## AHCY (Adenosylhomocysteinase), Chlorocebus sabaeus [A0A0D9RI59]

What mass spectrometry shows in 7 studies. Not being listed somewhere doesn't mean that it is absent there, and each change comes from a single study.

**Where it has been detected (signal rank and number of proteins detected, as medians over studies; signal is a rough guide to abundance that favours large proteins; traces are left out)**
Vero E6 cells  #140 of 5100 (2 studies, 87 to 190)
Vero E6 cells (Chlorocebus sabaeus with Severe acute respiratory syndrome coronavirus 2)  #160 of 2900 (6 studies, 120 to 210)
COS-7 cells  #400 of 7900 (1 study)